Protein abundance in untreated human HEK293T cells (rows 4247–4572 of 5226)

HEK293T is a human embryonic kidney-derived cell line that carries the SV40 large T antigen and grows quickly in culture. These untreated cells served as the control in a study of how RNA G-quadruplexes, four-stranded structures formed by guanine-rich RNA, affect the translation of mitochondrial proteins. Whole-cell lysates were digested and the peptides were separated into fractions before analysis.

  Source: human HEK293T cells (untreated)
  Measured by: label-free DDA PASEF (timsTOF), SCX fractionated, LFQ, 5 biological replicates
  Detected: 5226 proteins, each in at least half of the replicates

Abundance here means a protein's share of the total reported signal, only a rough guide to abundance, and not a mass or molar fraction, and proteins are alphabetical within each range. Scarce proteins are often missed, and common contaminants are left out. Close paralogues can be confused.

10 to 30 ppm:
{"gene": "ABCC4", "accession": "O15439"}
{"gene": "ABL2", "accession": "P42684"}
{"gene": "ADAM15", "accession": "Q13444"}
{"gene": "ADGRL2", "accession": "O95490"}
{"gene": "AFG2B", "accession": "Q9BVQ7"}
{"gene": "AGA", "accession": "P20933"}
{"gene": "AKAP17A", "accession": "Q02040"}
{"gene": "AMMECR1L", "accession": "Q6DCA0"}
{"gene": "AP2S1", "accession": "P53680"}
{"gene": "ARFGEF2", "accession": "Q9Y6D5"}
{"gene": "ARHGEF18", "accession": "Q6ZSZ5"}
{"gene": "AS3MT", "accession": "Q9HBK9"}
{"gene": "ASF1B", "accession": "Q9NVP2"}
{"gene": "ASS1", "accession": "P00966"}
{"gene": "ATG2B", "accession": "Q96BY7"}
{"gene": "ATRN", "accession": "O75882"}
{"gene": "BAG4", "accession": "O95429"}
{"gene": "BEND3", "accession": "Q5T5X7"}
{"gene": "BET1", "accession": "O15155"}
{"gene": "BIN1", "accession": "O00499"}
{"gene": "BLTP3B", "accession": "A0JNW5"}
{"gene": "BORCS6", "accession": "Q96GS4"}
{"gene": "BRD8", "accession": "Q9H0E9"}
{"gene": "BUB1", "accession": "O43683"}
{"gene": "CACNA2D1", "accession": "P54289"}
{"gene": "CARNMT1", "accession": "Q8N4J0"}
{"gene": "CCDC85C", "accession": "A6NKD9"}
{"gene": "CCNB2", "accession": "O95067"}
{"gene": "CCNL1", "accession": "Q9UK58"}
{"gene": "CDK16", "accession": "Q00536"}
{"gene": "CENPC", "accession": "Q03188"}
{"gene": "CENPU", "accession": "Q71F23"}
{"gene": "CEP78", "accession": "Q5JTW2"}
{"gene": "CERT1", "accession": "Q9Y5P4"}
{"gene": "CHAC2", "accession": "Q8WUX2"}
{"gene": "CHML", "accession": "P26374"}
{"gene": "CHUK", "accession": "O15111"}
{"gene": "CLP1", "accession": "Q92989"}
{"gene": "CNN2", "accession": "Q99439"}
{"gene": "CNOT7", "accession": "Q9UIV1"}
{"gene": "COL18A1", "accession": "P39060"}
{"gene": "COMMD10", "accession": "Q9Y6G5"}
{"gene": "CPS1", "accession": "P31327"}
{"gene": "CPT1A", "accession": "P50416"}
{"gene": "CRYBG3", "accession": "Q68DQ2"}
{"gene": "CRYZL1", "accession": "O95825"}
{"gene": "CSNK1G3", "accession": "Q9Y6M4"}
{"gene": "CTPS2", "accession": "Q9NRF8"}
{"gene": "DAAM1", "accession": "Q9Y4D1"}
{"gene": "DCAF5", "accession": "Q96JK2"}
{"gene": "DENND11", "accession": "A4D1U4"}
{"gene": "DENND4A", "accession": "Q7Z401"}
{"gene": "DFFB", "accession": "O76075"}
{"gene": "DHPS", "accession": "P49366"}
{"gene": "DIS3L2", "accession": "Q8IYB7"}
{"gene": "DNAJC1", "accession": "Q96KC8"}
{"gene": "DSN1", "accession": "Q9H410"}
{"gene": "EAPP", "accession": "Q56P03"}
{"gene": "ELF2", "accession": "Q15723"}
{"gene": "ENDOD1", "accession": "O94919"}
{"gene": "ENGASE", "accession": "Q8NFI3"}
{"gene": "EPHA4", "accession": "P54764"}
{"gene": "ERF", "accession": "P50548"}
{"gene": "ERMP1", "accession": "Q7Z2K6"}
{"gene": "EXD2", "accession": "Q9NVH0"}
{"gene": "EXO1", "accession": "Q9UQ84"}
{"gene": "EXOC5", "accession": "O00471"}
{"gene": "FADS1", "accession": "O60427"}
{"gene": "FADS2", "accession": "O95864"}
{"gene": "FAM117B", "accession": "Q6P1L5"}
{"gene": "FAM241A", "accession": "Q8N8J7"}
{"gene": "FBXO7", "accession": "Q9Y3I1"}
{"gene": "FLAD1", "accession": "Q8NFF5"}
{"gene": "FOXP1", "accession": "Q9H334"}
{"gene": "FRA10AC1", "accession": "Q70Z53"}
{"gene": "FTSJ1", "accession": "Q9UET6"}
{"gene": "GGCX", "accession": "P38435"}
{"gene": "GIT1", "accession": "Q9Y2X7"}
{"gene": "GIT2", "accession": "Q14161"}
{"gene": "GK/GK3", "accession": "P32189"}
{"gene": "GLCCI1", "accession": "Q86VQ1"}
{"gene": "GLT8D1", "accession": "Q68CQ7"}
{"gene": "GOLGA4", "accession": "Q13439"}
{"gene": "GOSR1", "accession": "O95249"}
{"gene": "GPAA1", "accession": "O43292"}
{"gene": "GPC3", "accession": "P51654"}
{"gene": "GTF2E2", "accession": "P29084"}
{"gene": "HGH1", "accession": "Q9BTY7"}
{"gene": "HIC2", "accession": "Q96JB3"}
{"gene": "HIRIP3", "accession": "Q9BW71"}
{"gene": "HOXC9", "accession": "P31274"}
{"gene": "HSDL1", "accession": "Q3SXM5"}
{"gene": "HSPA13", "accession": "P48723"}
{"gene": "HTATIP2", "accession": "Q9BUP3"}
{"gene": "IFIT5", "accession": "Q13325"}
{"gene": "IFRD2", "accession": "Q12894"}
{"gene": "IFT74", "accession": "Q96LB3"}
{"gene": "IGSF8", "accession": "Q969P0"}
{"gene": "ISCA2", "accession": "Q86U28"}
{"gene": "KAT2A", "accession": "Q92830"}
{"gene": "KDELR1", "accession": "P24390"}
{"gene": "KDM4B", "accession": "O94953"}
{"gene": "KIF5C", "accession": "O60282"}
{"gene": "KNL1", "accession": "Q8NG31"}
{"gene": "KRAS", "accession": "P01116"}
{"gene": "L3MBTL2", "accession": "Q969R5"}
{"gene": "LANCL1", "accession": "O43813"}
{"gene": "LIMS1", "accession": "P48059"}
{"gene": "LIN7A", "accession": "O14910"}
{"gene": "LMBRD1", "accession": "Q9NUN5"}
{"gene": "LRIF1", "accession": "Q5T3J3"}
{"gene": "MAN2A1", "accession": "Q16706"}
{"gene": "MAN2B1", "accession": "O00754"}
{"gene": "MAZ", "accession": "P56270"}
{"gene": "MCM9", "accession": "Q9NXL9"}
{"gene": "MED13", "accession": "Q9UHV7"}
{"gene": "MED14", "accession": "O60244"}
{"gene": "MED25", "accession": "Q71SY5"}
{"gene": "MFSD8", "accession": "Q8NHS3"}
{"gene": "MIS18BP1", "accession": "Q6P0N0"}
{"gene": "MMADHC", "accession": "Q9H3L0"}
{"gene": "MRPL3", "accession": "P09001"}
{"gene": "MT-ND4", "accession": "P03905"}
{"gene": "MTG2", "accession": "Q9H4K7"}
{"gene": "MTMR12", "accession": "Q9C0I1"}
{"gene": "MTMR3", "accession": "Q13615"}
{"gene": "MTNAP1", "accession": "Q9BSJ5"}
{"gene": "MYO1E", "accession": "Q12965"}
{"gene": "NAPG", "accession": "Q99747"}
{"gene": "NCOR1", "accession": "O75376"}
{"gene": "NDE1", "accession": "Q9NXR1"}
{"gene": "NDFIP1", "accession": "Q9BT67"}
{"gene": "NDUFB5", "accession": "O43674"}
{"gene": "NEDD1", "accession": "Q8NHV4"}
{"gene": "NFKB1", "accession": "P19838"}
{"gene": "NGRN", "accession": "Q9NPE2"}
{"gene": "NIPSNAP3A", "accession": "Q9UFN0"}
{"gene": "NR2C2AP", "accession": "Q86WQ0"}
{"gene": "NR3C1", "accession": "P04150"}
{"gene": "NRAS", "accession": "P01111"}
{"gene": "NRDE2", "accession": "Q9H7Z3"}
{"gene": "OMA1", "accession": "Q96E52"}
{"gene": "PAG1", "accession": "Q9NWQ8"}
{"gene": "PAK4", "accession": "O96013"}
{"gene": "PALD1", "accession": "Q9ULE6"}
{"gene": "PARG", "accession": "Q86W56"}
{"gene": "PAXIP1", "accession": "Q6ZW49"}
{"gene": "PDPK1/PDPK2P", "accession": "O15530"}
{"gene": "PGGT1B", "accession": "P53609"}
{"gene": "PGLS", "accession": "O95336"}
{"gene": "PGM3", "accession": "O95394"}
{"gene": "PHF21A", "accession": "Q96BD5"}
{"gene": "PHF23", "accession": "Q9BUL5"}
{"gene": "PHKB", "accession": "Q93100"}
{"gene": "PHYHD1", "accession": "Q5SRE7"}
{"gene": "PIBF1", "accession": "Q8WXW3"}
{"gene": "PIK3R1", "accession": "P27986"}
{"gene": "PKNOX1", "accession": "P55347"}
{"gene": "PLEKHA5", "accession": "Q9HAU0"}
{"gene": "POLR3H", "accession": "Q9Y535"}
{"gene": "POP5", "accession": "Q969H6"}
{"gene": "PRKAA2", "accession": "P54646"}
{"gene": "PRKAB1", "accession": "Q9Y478"}
{"gene": "PRKD3", "accession": "O94806"}
{"gene": "PRUNE1", "accession": "Q86TP1"}
{"gene": "PTPN12", "accession": "Q05209"}
{"gene": "PTPRS", "accession": "Q13332"}
{"gene": "RAD23A", "accession": "P54725"}
{"gene": "RAD51C", "accession": "O43502"}
{"gene": "RALGAPA1", "accession": "Q6GYQ0"}
{"gene": "RBM23", "accession": "Q86U06"}
{"gene": "RECQL4", "accession": "O94761"}
{"gene": "RMC1", "accession": "Q96DM3"}
{"gene": "RNF25", "accession": "Q96BH1"}
{"gene": "RNF34", "accession": "Q969K3"}
{"gene": "RPP14", "accession": "O95059"}
{"gene": "RPS6KA1", "accession": "Q15418"}
{"gene": "RPUSD4", "accession": "Q96CM3"}
{"gene": "SALL2", "accession": "Q9Y467"}
{"gene": "SASS6", "accession": "Q6UVJ0"}
{"gene": "SGO1", "accession": "Q5FBB7"}
{"gene": "SIRT2", "accession": "Q8IXJ6"}
{"gene": "SIX4", "accession": "Q9UIU6"}
{"gene": "SLC25A32", "accession": "Q9H2D1"}
{"gene": "SLC39A7", "accession": "Q92504"}
{"gene": "SMG1", "accession": "Q96Q15"}
{"gene": "SMYD5", "accession": "Q6GMV2"}
{"gene": "SORT1", "accession": "Q99523"}
{"gene": "SPOP", "accession": "O43791"}
{"gene": "SPOUT1", "accession": "Q5T280"}
{"gene": "STAG1", "accession": "Q8WVM7"}
{"gene": "STAT5B/STAT5A", "accession": "P51692"}
{"gene": "STK11IP", "accession": "Q8N1F8"}
{"gene": "STK38L", "accession": "Q9Y2H1"}
{"gene": "STX17", "accession": "P56962"}
{"gene": "STX2", "accession": "P32856"}
{"gene": "SUN2", "accession": "Q9UH99"}
{"gene": "TAOK2", "accession": "Q9UL54"}
{"gene": "TARBP1", "accession": "Q13395"}
{"gene": "TMED1", "accession": "Q13445"}
{"gene": "TMEM237", "accession": "Q96Q45"}
{"gene": "TMEM70", "accession": "Q9BUB7"}
{"gene": "TOM1L1", "accession": "O75674"}
{"gene": "TOR1A", "accession": "O14656"}
{"gene": "TRIM26", "accession": "Q12899"}
{"gene": "TRMT10A", "accession": "Q8TBZ6"}
{"gene": "TRMT5", "accession": "Q32P41"}
{"gene": "TRUB2", "accession": "O95900"}
{"gene": "TUBGCP4", "accession": "Q9UGJ1"}
{"gene": "TUT4", "accession": "Q5TAX3"}
{"gene": "UCHL3", "accession": "P15374"}
{"gene": "UIMC1", "accession": "Q96RL1"}
{"gene": "URGCP", "accession": "Q8TCY9"}
{"gene": "USE1", "accession": "Q9NZ43"}
{"gene": "VAMP4", "accession": "O75379"}
{"gene": "VANGL1", "accession": "Q8TAA9"}
{"gene": "VIPAS39", "accession": "Q9H9C1"}
{"gene": "VPS13A", "accession": "Q96RL7"}
{"gene": "VPS35L", "accession": "Q7Z3J2"}
{"gene": "VPS4B", "accession": "O75351"}
{"gene": "WBP2", "accession": "Q969T9"}
{"gene": "WDR62", "accession": "O43379"}
{"gene": "XPO6", "accession": "Q96QU8"}
{"gene": "XXYLT1", "accession": "Q8NBI6"}
{"gene": "YARS2", "accession": "Q9Y2Z4"}
{"gene": "ZFP91", "accession": "Q96JP5"}
{"gene": "ZNF579", "accession": "Q8NAF0"}
{"gene": "ZNF689", "accession": "Q96CS4"}
{"gene": "ZYG11B", "accession": "Q9C0D3"}

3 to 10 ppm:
{"gene": "ACAD8", "accession": "Q9UKU7"}
{"gene": "ACADS", "accession": "P16219"}
{"gene": "ACOX3", "accession": "O15254"}
{"gene": "AKT2", "accession": "P31751"}
{"gene": "ALKBH3", "accession": "Q96Q83"}
{"gene": "ANK3", "accession": "Q12955"}
{"gene": "APLP2", "accession": "Q06481"}
{"gene": "ARMH3", "accession": "Q5T2E6"}
{"gene": "ATF2", "accession": "P15336"}
{"gene": "BAG1", "accession": "Q99933"}
{"gene": "BAIAP2", "accession": "Q9UQB8"}
{"gene": "BCKDK", "accession": "O14874"}
{"gene": "BRD1", "accession": "O95696"}
{"gene": "BRIP1", "accession": "Q9BX63"}
{"gene": "CAMKV", "accession": "Q8NCB2"}
{"gene": "CAMSAP1", "accession": "Q5T5Y3"}
{"gene": "CCNH", "accession": "P51946"}
{"gene": "CHCHD6", "accession": "Q9BRQ6"}
{"gene": "CIAO3", "accession": "Q9H6Q4"}
{"gene": "CKAP2L", "accession": "Q8IYA6"}
{"gene": "CLCN7", "accession": "P51798"}
{"gene": "COG7", "accession": "P83436"}
{"gene": "COL6A1", "accession": "P12109"}
{"gene": "COQ8B", "accession": "Q96D53"}
{"gene": "COQ9", "accession": "O75208"}
{"gene": "CTIF", "accession": "O43310"}
{"gene": "CTNNAL1", "accession": "Q9UBT7"}
{"gene": "DNAAF2", "accession": "Q9NVR5"}
{"gene": "DPYSL4", "accession": "O14531"}
{"gene": "ELMO2", "accession": "Q96JJ3"}
{"gene": "ENY2", "accession": "Q9NPA8"}
{"gene": "EPC2", "accession": "Q52LR7"}
{"gene": "ERCC1", "accession": "P07992"}
{"gene": "ERCC6", "accession": "Q03468"}
{"gene": "ESCO2", "accession": "Q56NI9"}
{"gene": "GALE", "accession": "Q14376"}
{"gene": "GAP43", "accession": "P17677"}
{"gene": "GPBP1", "accession": "Q86WP2"}
{"gene": "INTS6", "accession": "Q9UL03"}
{"gene": "IQSEC1", "accession": "Q6DN90"}
{"gene": "IRF2BPL", "accession": "Q9H1B7"}
{"gene": "JAK1", "accession": "P23458"}
{"gene": "KAT14", "accession": "Q9H8E8"}
{"gene": "KCTD10", "accession": "Q9H3F6"}
{"gene": "KEAP1", "accession": "Q14145"}
{"gene": "KIF3B", "accession": "O15066"}
{"gene": "KMT2D", "accession": "O14686"}
{"gene": "KRT7", "accession": "P08729"}
{"gene": "LATS1", "accession": "O95835"}
{"gene": "LCMT2", "accession": "O60294"}
{"gene": "LLGL1", "accession": "Q15334"}
{"gene": "LRRC8A", "accession": "Q8IWT6"}
{"gene": "LRRC8C", "accession": "Q8TDW0"}
{"gene": "MAGI3", "accession": "Q5TCQ9"}
{"gene": "MAP7", "accession": "Q14244"}
{"gene": "MED15", "accession": "Q96RN5"}
{"gene": "MMS22L", "accession": "Q6ZRQ5"}
{"gene": "NDUFA7", "accession": "O95182"}
{"gene": "NEU1", "accession": "Q99519"}
{"gene": "PARVB", "accession": "Q9HBI1"}
{"gene": "PCYT2", "accession": "Q99447"}
{"gene": "PHRF1", "accession": "Q9P1Y6"}
{"gene": "RAB29", "accession": "O14966"}
{"gene": "RARS2", "accession": "Q5T160"}
{"gene": "RCCD1", "accession": "A6NED2"}
{"gene": "RCHY1", "accession": "Q96PM5"}
{"gene": "RELCH", "accession": "Q9P260"}
{"gene": "SDF4", "accession": "Q9BRK5"}
{"gene": "SETX", "accession": "Q7Z333"}
{"gene": "SH3GLB2", "accession": "Q9NR46"}
{"gene": "SMIM12", "accession": "Q96EX1"}
{"gene": "SRXN1", "accession": "Q9BYN0"}
{"gene": "STARD3NL", "accession": "O95772"}
{"gene": "STARD7", "accession": "Q9NQZ5"}
{"gene": "STX6", "accession": "O43752"}
{"gene": "STX8", "accession": "Q9UNK0"}
{"gene": "SULF2", "accession": "Q8IWU5"}
{"gene": "TANC1", "accession": "Q9C0D5"}
{"gene": "TATDN3", "accession": "Q17R31"}
{"gene": "TMTC3", "accession": "Q6ZXV5"}
{"gene": "TRIM9", "accession": "Q9C026"}
{"gene": "TSEN2", "accession": "Q8NCE0"}
{"gene": "TXNDC12", "accession": "O95881"}
{"gene": "ULBP2", "accession": "Q9BZM5"}
{"gene": "UNC119B", "accession": "A6NIH7"}
{"gene": "UQCRQ", "accession": "O14949"}
{"gene": "USP13", "accession": "Q92995"}
{"gene": "USP34", "accession": "Q70CQ2"}
{"gene": "UTP23", "accession": "Q9BRU9"}
{"gene": "VEZT", "accession": "Q9HBM0"}
{"gene": "VPS11", "accession": "Q9H270"}
{"gene": "VPS37A", "accession": "Q8NEZ2"}
{"gene": "YIF1A", "accession": "O95070"}
{"gene": "ZFPL1", "accession": "O95159"}
{"gene": "ZHX3", "accession": "Q9H4I2"}
{"gene": "ZNF148", "accession": "Q9UQR1"}
{"gene": "_partial", "accession": "_partial"}